**YCG1 (Condensin complex subunit 3) in Saccharomyces cerevisiae**

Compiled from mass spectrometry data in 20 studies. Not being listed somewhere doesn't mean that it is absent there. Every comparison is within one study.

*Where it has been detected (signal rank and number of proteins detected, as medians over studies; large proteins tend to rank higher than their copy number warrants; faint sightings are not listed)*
  cultured cells — #1900 of 3700 (13 studies, middle half 1800 to 2300)

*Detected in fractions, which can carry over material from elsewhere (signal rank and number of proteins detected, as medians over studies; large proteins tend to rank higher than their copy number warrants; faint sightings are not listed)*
  cultured cells, chromatin — #610 of 4300 (2 studies, 480 to 730)

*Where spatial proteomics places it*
  nucleus — yeast cells

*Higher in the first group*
  oleate vs glucose as carbon source, in whole cells of Saccharomyces cerevisiae strain BY4741: 1.7x (n=4)

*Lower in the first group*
  Zeocin vs untreated, in wild-type cells, in chromatin fraction of alpha-factor G1-arrested Saccharomyces cerevisiae cells: 2.7x (n=3)

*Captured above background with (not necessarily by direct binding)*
  Sgo1-6His-3Flag pull-down vs untagged control, in affinity purifications of Sgo1-6His-3Flag from Saccharomyces cerevisiae cells arrested in benomyl vs affinity purifications from Saccharomyces cerevisiae cells arrested in benomyl: quantified only in wild-type Sgo1 (n=3)
  Sgo1-FLAG pull-down vs untagged control, in anti-FLAG pull-downs of Sgo1-6His-3FLAG from benomyl-arrested Saccharomyces cerevisiae cells vs anti-FLAG pull-downs of untagged Sgo1 from benomyl-arrested Saccharomyces cerevisiae cells: 10x (n=5)

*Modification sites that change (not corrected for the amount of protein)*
  S1008 phosphorylation (Q06680): nitrogen starvation vs exponential growth, wild type, in Saccharomyces cerevisiae wild-type cells grown in synthetic dextrose complete medium: 1.6x lower (n=6)
  S198 phosphorylation (Q06680): 8 days of starvation vs exponential growth, both untreated, in Saccharomyces cerevisiae cells grown in SD medium: 2.6x lower (n=3)
  S981 phosphorylation (Q06680): 8 days of starvation vs exponential growth, both untreated, in Saccharomyces cerevisiae cells grown in SD medium: 2.4x lower (n=3)
  S981 phosphorylation (Q06680): nitrogen starvation vs exponential growth, wild type, in Saccharomyces cerevisiae wild-type cells grown in synthetic dextrose complete medium: 1.7x lower (n=6)